# Proteins captured by biotinylated helminth TGM1 from mouse splenocytes

TGM1 is a secreted protein of the intestinal nematode Heligmosomoides polygyrus. It mimics TGF-β by binding the TGF-β receptors TβRI and TβRII through its first three domains, and it binds the co-receptor CD44 through domains 4 and 5. Biotin-tagged TGM1 was added to single-cell suspensions from C57BL/6 mouse spleens with red cells lysed, and the bound proteins were captured on streptavidin-type beads. These were compared with control pull-downs from the same cells without the biotinylated bait.

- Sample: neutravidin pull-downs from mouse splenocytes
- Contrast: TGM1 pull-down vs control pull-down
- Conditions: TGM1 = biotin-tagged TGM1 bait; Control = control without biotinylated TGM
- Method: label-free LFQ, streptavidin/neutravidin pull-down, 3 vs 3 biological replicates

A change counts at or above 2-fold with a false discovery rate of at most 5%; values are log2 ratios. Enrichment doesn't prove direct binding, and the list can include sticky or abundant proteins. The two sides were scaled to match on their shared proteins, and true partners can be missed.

Of 185 proteins tested, 3 were enriched.

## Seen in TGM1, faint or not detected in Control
{"Gene": "Cd44", "Replicates detected": "3/3"}
{"Gene": "Tgfbr2", "Replicates detected": "3/3"}
{"Gene": "Epx", "Replicates detected": "3/3"}

The enriched proteins include CD44 and TGF-β receptor type II, which fits TGM1 engaging both its co-receptor and its signalling receptor on splenocytes. Eosinophil peroxidase, a strongly basic granule protein, was also captured. Basic proteins of this kind often stick to beads non-specifically, so its significance is uncertain.